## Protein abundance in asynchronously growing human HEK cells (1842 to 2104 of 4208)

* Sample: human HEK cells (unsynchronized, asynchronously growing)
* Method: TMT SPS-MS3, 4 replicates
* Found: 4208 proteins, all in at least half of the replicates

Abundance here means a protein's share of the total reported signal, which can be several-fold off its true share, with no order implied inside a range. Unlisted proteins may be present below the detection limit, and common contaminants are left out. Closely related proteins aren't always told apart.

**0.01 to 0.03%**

| gene | protein name |
| --- | --- |
| A0A3B3ISG8 | NADH dehydrogenase [ubiquinone] 1 alpha subcomplex subunit 9, mitochondrial |
| ABCC1 | Multidrug resistance-associated protein 1 |
| ACYP1 | Acylphosphatase |
| ADAM9 | Disintegrin and metalloproteinase domain-containing protein 9 |
| ADD1 | Alpha-adducin |
| AFDN | Afadin |
| AIF1L | Allograft inflammatory factor 1-like |
| AIMP2 | Aminoacyl tRNA synthase complex-interacting multifunctional protein 2 |
| APEX1 | DNA repair nuclease/redox regulator APEX1 |
| APOBEC3F | DNA dC->dU-editing enzyme APOBEC-3F |
| ARHGEF12 | Rho guanine nucleotide exchange factor 12 |
| ARID1A | AT-rich interactive domain-containing protein 1A |
| ARMC6 | Armadillo repeat-containing protein 6 |
| ASS1 | Argininosuccinate synthase |
| ATE1 | Arginyl-tRNA--protein transferase 1 |
| ATG9A | Autophagy-related protein 9A |
| ATL3 | Atlastin-3 |
| ATP1B1 | Sodium/potassium-transporting ATPase subunit beta-1 |
| AUH | Methylglutaconyl-CoA hydratase, mitochondrial |
| BAIAP2L1 | BAR/IMD domain-containing adapter protein 2-like 1 |
| BNIP1 | Vesicle transport protein SEC20 |
| BTF3L4 | Transcription factor BTF3 homolog 4 |
| BUB3 | Mitotic checkpoint protein BUB3 |
| C17orf75 | Protein Njmu-R1 |
| C1D | Nuclear nucleic acid-binding protein C1D |
| CACTIN | Splicing factor Cactin |
| CAP2 | Adenylyl cyclase-associated protein 2 |
| CBX5 | Chromobox protein homolog 5 |
| CBX8 | Chromobox protein homolog 8 |
| CCNH | Cyclin-H |
| CFAP20 | Cilia- and flagella-associated protein 20 |
| CHMP2A | Charged multivesicular body protein 2a |
| CLASP1 | CLIP-associating protein 1 |
| CLN5 | Ceroid-lipofuscinosis neuronal protein 5 |
| CLPP | ATP-dependent Clp protease proteolytic subunit, mitochondrial |
| CNDP2 | Cytosolic non-specific dipeptidase |
| COG6 | Conserved oligomeric Golgi complex subunit 6 |
| COPG2 | Coatomer subunit gamma-2 |
| COPS8 | COP9 signalosome complex subunit 8 |
| COQ6 | Ubiquinone biosynthesis monooxygenase COQ6, mitochondrial |
| COX5B | Cytochrome c oxidase subunit 5B, mitochondrial |
| CPSF2 | Cleavage and polyadenylation specificity factor subunit 2 |
| CPSF6 | Cleavage and polyadenylation specificity factor subunit 6 |
| CRYZL1 | Quinone oxidoreductase-like protein 1 |
| CTDP1 | RNA polymerase II subunit A C-terminal domain phosphatase |
| CUL2 | Cullin-2 |
| CWC27 | Spliceosome-associated protein CWC27 homolog |
| CXADR | Coxsackievirus and adenovirus receptor |
| CYFIP2 | Cytoplasmic FMR1-interacting protein 2 |
| DAG1 | Dystroglycan 1 |
| DBNL | Drebrin-like protein |
| DCBLD2 | Discoidin, CUB and LCCL domain-containing protein 2 |
| DDAH2 | Putative hydrolase DDAH2 |
| DDOST | Dolichyl-diphosphooligosaccharide--protein glycosyltransferase 48 kDa subunit |
| DIDO1 | Death-inducer obliterator 1 |
| DMAP1 | DNA methyltransferase 1-associated protein 1 |
| DNAAF5 | Dynein axonemal assembly factor 5 |
| DNAJC1 | DnaJ homolog subfamily C member 1 |
| DNTTIP2 | Deoxynucleotidyltransferase terminal-interacting protein 2 |
| DSCC1 | Sister chromatid cohesion protein DCC1 |
| DUSP12 | Dual specificity protein phosphatase 12 |
| DYNLL1 | Dynein light chain 1, cytoplasmic |
| E7ENQ6 | NADH dehydrogenase [ubiquinone] 1 alpha subcomplex subunit 13 |
| ECE1 | Endothelin-converting enzyme 1 |
| ECHDC1 | Ethylmalonyl-CoA decarboxylase |
| ECI1 | Enoyl-CoA delta isomerase 1, mitochondrial |
| EEA1 | Early endosome antigen 1 |
| EED | Polycomb protein EED |
| EIF4H | Eukaryotic translation initiation factor 4H |
| ELMOD2 | ELMO domain-containing protein 2 |
| EMD | Emerin |
| ENAH | Protein enabled homolog |
| EXOSC1 | Exosome complex component CSL4 |
| EXOSC2 | Exosome complex component RRP4 |
| FAH | Fumarylacetoacetase |
| FAM114A1 | Protein NOXP20 |
| FKBP8 | Peptidyl-prolyl cis-trans isomerase FKBP8 |
| FUCA2 | Plasma alpha-L-fucosidase |
| FXR1 | RNA-binding protein FXR1 |
| GARNL3 | GTPase-activating Rap/Ran-GAP domain-like protein 3 |
| GATAD2A | Transcriptional repressor p66-alpha |
| GGA1 | ADP-ribosylation factor-binding protein GGA1 |
| GIPC1 | PDZ domain-containing protein GIPC1 |
| GLB1 | Beta-galactosidase |
| GLRX3 | Glutaredoxin-3 |
| GNE | Bifunctional UDP-N-acetylglucosamine 2-epimerase/N-acetylmannosamine kinase |
| GNPAT | Dihydroxyacetone phosphate acyltransferase |
| GNS | N-acetylglucosamine-6-sulfatase |
| GPHN | Gephyrin |
| GPKOW | G-patch domain and KOW motifs-containing protein |
| GRHPR | Glyoxylate reductase/hydroxypyruvate reductase |
| GRWD1 | Glutamate-rich WD repeat-containing protein 1 |
| GTF2E1 | General transcription factor IIE subunit 1 |
| GTF2E2 | Transcription initiation factor IIE subunit beta |
| GTF3C3 | General transcription factor 3C polypeptide 3 |
| GTF3C4 | General transcription factor 3C polypeptide 4 |
| HAT1 | Histone acetyltransferase type B catalytic subunit |
| HAUS4 | HAUS augmin-like complex subunit 4 |
| HIKESHI | Protein Hikeshi |
| HM13 | Signal peptide peptidase |
| HMGCS1 | Hydroxymethylglutaryl-CoA synthase, cytoplasmic |
| HMGN3 | High mobility group nucleosome-binding domain-containing protein 3 |
| HNRNPH2 | Heterogeneous nuclear ribonucleoprotein H2 |
| HNRNPLL | Heterogeneous nuclear ribonucleoprotein L-like |
| HOOK1 | Protein Hook homolog 1 |
| HSDL2 | Hydroxysteroid dehydrogenase-like protein 2 |
| IKBIP | Inhibitor of nuclear factor kappa-B kinase-interacting protein |
| IMP4 | U3 small nucleolar ribonucleoprotein protein IMP4 |
| INPPL1 | Phosphatidylinositol 3,4,5-trisphosphate 5-phosphatase 2 |
| INTS9 | Integrator complex subunit 9 |
| ISOC1 | Isochorismatase domain-containing protein 1 |
| ITPR1 | Inositol 1,4,5-trisphosphate-gated calcium channel ITPR1 |
| KDM5C | Lysine-specific demethylase 5C |
| KIF14 | Kinesin-like protein KIF14 |
| KIF1C | Kinesin-like protein KIF1C |
| KIF23 | Kinesin-like protein KIF23 |
| KIF2A | Kinesin-like protein KIF2A |
| LACTB2 | Endoribonuclease LACTB2 |
| LAMC1 | Laminin subunit gamma-1 |
| LASP1 | LIM and SH3 domain protein 1 |
| LIG1 | DNA ligase 1 |
| LNPK | Endoplasmic reticulum junction formation protein lunapark |
| LRPAP1 | Alpha-2-macroglobulin receptor-associated protein |
| LSM14B | Protein LSM14 homolog B |
| LUC7L3 | Cisplatin resistance-associated overexpressed protein, isoform CRA_b |
| MAP2K3 | Dual specificity mitogen-activated protein kinase kinase 3 |
| MAPK1 | Mitogen-activated protein kinase 1 |
| MAPK8 | Mitogen-activated protein kinase 8 |
| MARK1 | Non-specific serine/threonine protein kinase |
| MGA | MAX gene-associated protein |
| MMS22L | Protein MMS22-like |
| MMUT | Methylmalonyl-CoA mutase, mitochondrial |
| MORC3 | MORC family CW-type zinc finger protein 3 |
| MRPL39 | Large ribosomal subunit protein mL39 |
| MT-CO2 | Cytochrome c oxidase subunit 2 |
| MTARC1 | Mitochondrial amidoxime-reducing component 1 |
| MTCH1 | Mitochondrial carrier homolog 1 |
| MTERF3 | Transcription termination factor 3, mitochondrial |
| MTMR1 | Myotubularin-related protein 1 |
| MTOR | Serine/threonine-protein kinase mTOR |
| MTR | Methionine synthase |
| MVK | Mevalonate kinase |
| MYO9B | Unconventional myosin-IXb |
| NAA35 | N-alpha-acetyltransferase 35, NatC auxiliary subunit |
| NAP1L4 | Nucleosome assembly protein 1-like 4 |
| NAPA | Alpha-soluble NSF attachment protein |
| NCOR2 | Nuclear receptor corepressor 2 |
| NDRG3 | Protein NDRG3 |
| NDUFA2 | NADH dehydrogenase [ubiquinone] 1 alpha subcomplex subunit 2 |
| NDUFB10 | NADH dehydrogenase [ubiquinone] 1 beta subcomplex subunit 10 |
| NDUFC2 | NADH dehydrogenase [ubiquinone] 1 subunit C2 |
| NDUFV2 | NADH dehydrogenase [ubiquinone] flavoprotein 2, mitochondrial |
| NEDD4L | E3 ubiquitin-protein ligase NEDD4-like |
| NEK7 | Serine/threonine-protein kinase Nek7 |
| NELFA | Negative elongation factor A |
| NFIC | Nuclear factor 1 C-type |
| NHP2 | H/ACA ribonucleoprotein complex subunit 2 |
| NMNAT1 | Nicotinamide/nicotinic acid mononucleotide adenylyltransferase 1 |
| NPC2 | NPC intracellular cholesterol transporter 2 |
| NSD3 | Histone-lysine N-methyltransferase NSD3 |
| NT5C3A | Cytosolic 5'-nucleotidase 3A |
| NUDT12 | NAD-capped RNA hydrolase NUDT12 |
| NUP58 | Nucleoporin p58/p45 |
| PABPN1 | Polyadenylate-binding protein 2 |
| PAF1 | RNA polymerase II-associated factor 1 homolog |
| PBRM1 | Protein polybromo-1 |
| PDAP1 | 28 kDa heat- and acid-stable phosphoprotein |
| PDLIM1 | PDZ and LIM domain protein 1 |
| PELP1 | Proline-, glutamic acid- and leucine-rich protein 1 |
| PI4K2B | Phosphatidylinositol 4-kinase type 2-beta |
| PIK3C2A | Phosphatidylinositol 4-phosphate 3-kinase C2 domain-containing subunit alpha |
| PIN1 | Peptidyl-prolyl cis-trans isomerase NIMA-interacting 1 |
| PLCG1 | 1-phosphatidylinositol 4,5-bisphosphate phosphodiesterase gamma-1 |
| PLOD1 | Procollagen-lysine,2-oxoglutarate 5-dioxygenase 1 |
| PNO1 | RNA-binding protein PNO1 |
| PNPO | Pyridoxine-5'-phosphate oxidase |
| POFUT1 | GDP-fucose protein O-fucosyltransferase 1 |
| POLR2G | DNA-directed RNA polymerase II subunit RPB7 |
| POLR3B | DNA-directed RNA polymerase III subunit RPC2 |
| PPAN-P2RY11 | HCG2039996 |
| PPIL1 | Peptidyl-prolyl cis-trans isomerase-like 1 |
| PPIL3 | Peptidyl-prolyl cis-trans isomerase |
| PPP1R9B | Neurabin-2 |
| PPP2R1B | Serine/threonine-protein phosphatase 2A 65 kDa regulatory subunit A beta isoform |
| PPP2R5D | Serine/threonine-protein phosphatase 2A 56 kDa regulatory subunit delta isoform |
| PPP6R3 | Serine/threonine-protein phosphatase 6 regulatory subunit 3 |
| PRKAG1 | 5'-AMP-activated protein kinase subunit gamma-1 |
| PSMB7 | Proteasome subunit beta type-7 |
| PSMD9 | 26S proteasome non-ATPase regulatory subunit 9 |
| PSME4 | Proteasome activator complex subunit 4 |
| PSMG2 | Proteasome assembly chaperone 2 |
| PTPA | Serine/threonine-protein phosphatase 2A activator |
| RAB6A | Ras-related protein Rab-6A |
| RBM15 | RNA-binding protein 15 |
| RBM22 | Pre-mRNA-splicing factor RBM22 |
| RBM27 | RNA-binding protein 27 |
| RBM42 | RNA-binding protein 42 |
| RBM6 | RNA-binding protein 6 |
| RCN1 | Reticulocalbin-1 |
| RCN2 | Reticulocalbin-2 |
| REPS1 | RalBP1-associated Eps domain-containing protein 1 |
| RETSAT | All-trans-retinol 13,14-reductase |
| RPA2 | Replication protein A 32 kDa subunit |
| RPA3 | Replication protein A 14 kDa subunit |
| RRAS | Ras-related protein R-Ras |
| RRAS2 | Ras-related protein R-Ras2 |
| RRP1 | Ribosomal RNA processing protein 1 homolog A |
| RTF1 | RNA polymerase-associated protein RTF1 homolog |
| RTN4 | Reticulon-4 |
| RWDD1 | RWD domain-containing protein 1 |
| RWDD4 | RWD domain-containing protein 4 |
| SAP30 | Histone deacetylase complex subunit SAP30 |
| SCARB1 | Scavenger receptor class B member 1 |
| SDHB | Succinate dehydrogenase [ubiquinone] iron-sulfur subunit, mitochondrial |
| SEC61A1 | cDNA FLJ59739, highly similar to Protein transport protein Sec61 subunit alpha isoform 1 |
| SEPHS1 | Selenide, water dikinase 1 |
| SEPTIN3 | Neuronal-specific septin-3 |
| SLC12A2 | Solute carrier family 12 member 2 |
| SLC25A10 | Mitochondrial dicarboxylate carrier |
| SLC27A4 | Long-chain fatty acid transport protein 4 |
| SLC39A14 | Metal cation symporter ZIP14 |
| SMPD4 | Sphingomyelin phosphodiesterase 4 |
| SNX3 | Sorting nexin-3 |
| SPATS2 | Spermatogenesis-associated serine-rich protein 2 |
| SRSF7 | Serine/arginine-rich splicing factor 7 |
| STAM2 | Signal transducing adapter molecule 2 |
| STAMBP | STAM-binding protein |
| STEEP1 | STING ER exit protein |
| STXBP1 | Syntaxin-binding protein 1 |
| SUGP2 | SURP and G-patch domain-containing protein 2 |
| TAF6 | Transcription initiation factor TFIID subunit 6 |
| TAOK2 | Serine/threonine-protein kinase TAO2 |
| TBCA | Tubulin-specific chaperone A |
| TJP2 | Tight junction protein ZO-2 |
| TMA16 | Translation machinery-associated protein 16 |
| TMEM43 | Transmembrane protein 43 |
| TMF1 | TATA element modulatory factor |
| TOR1AIP1 | Torsin-1A-interacting protein 1 |
| TPD52L1 | Tumor protein D53 |
| TRIP10 | Cdc42-interacting protein 4 |
| TRMU | Mitochondrial tRNA-specific 2-thiouridylase 1 |
| TSN | Translin |
| TUBG1 | Tubulin gamma-1 chain |
| TWF1 | Twinfilin-1 |
| UBE2T | Ubiquitin-conjugating enzyme E2 T |
| UBQLN1 | Ubiquilin-1 |
| UBR5 | E3 ubiquitin-protein ligase UBR5 |
| UCK2 | Uridine-cytidine kinase 2 |
| UHRF1 | E3 ubiquitin-protein ligase UHRF1 |
| UQCRQ | Cytochrome b-c1 complex subunit 8 |
| UTP15 | U3 small nucleolar RNA-associated protein 15 homolog |
| UTP4 | U3 small nucleolar RNA-associated protein 4 homolog |
| VAC14 | Protein VAC14 homolog |
| VCPIP1 | Deubiquitinating protein VCPIP1 |
| WASL | Actin nucleation-promoting factor WASL |
| WBP11 | WW domain-binding protein 11 |
| WBP4 | WW domain-binding protein 4 |
| WDR11 | WD repeat-containing protein 11 |
| WDR44 | WD repeat-containing protein 44 |
| WDR77 | Methylosome protein WDR77 |
| WLS | Protein wntless homolog |
| XPO4 | Exportin-4 |
| ZMYM3 | Zinc finger MYM-type protein 3 |